== RNA helicase (CTHT_0052410) in Chaetomium thermophilum [G0SDN5] ==

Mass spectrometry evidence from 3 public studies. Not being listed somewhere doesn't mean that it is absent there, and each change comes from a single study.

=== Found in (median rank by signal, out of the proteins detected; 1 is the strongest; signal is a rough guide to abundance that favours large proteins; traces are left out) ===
* mycelium; no. 350 of 3700 (1 study)
* cultured cells; no. 560 of 5000 (1 study)

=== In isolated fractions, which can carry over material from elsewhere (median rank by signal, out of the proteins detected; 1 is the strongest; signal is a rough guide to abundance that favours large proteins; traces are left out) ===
* cultured cells, high-molecular-weight SEC fractions; no. 710 of 3000 (1 study)